# Sphingosine-1-phosphate phosphatase 2 (SGPP2) in Homo sapiens

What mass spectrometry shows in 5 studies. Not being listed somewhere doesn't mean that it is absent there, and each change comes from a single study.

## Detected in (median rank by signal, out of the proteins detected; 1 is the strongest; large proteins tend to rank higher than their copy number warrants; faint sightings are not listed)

  KCNR cells | rank 5300 of 8700 (1 study)

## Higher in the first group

  nsp15 H235A EndoU mutant vs wild-type SARS-CoV-2 (72 h) — human stem cell-derived lung alveolar type II epithelial cells — 2.3x (n=3)
  nsp15 K290A EndoU mutant vs wild-type SARS-CoV-2 (72 h) — human stem cell-derived lung alveolar type II epithelial cells — 1.9x (n=3)

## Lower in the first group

  gefitinib-resistant HCC827/GR vs parental HCC827 — human HCC827 lung adenocarcinoma cells — quantified only in HCC827 parental (n=3)
  squamous cell carcinoma vs adenocarcinoma — early-stage non-small cell lung cancer tumours — 1.5x (n=32)
  large cell carcinoma vs adenocarcinoma — early-stage non-small cell lung cancer tumours — 1.6x (n=22)
  large cell neuroendocrine carcinoma vs adenocarcinoma — early-stage non-small cell lung cancer tumours — 2.2x (n=10)
  transformed M1B26 cells vs MCF10A cells — FACS-sorted green-labelled human M1B26 cells (transformed MCF10A derivative) vs FACS-sorted red-labelled human MCF10A breast epithelial cells — 1.9x (n=5)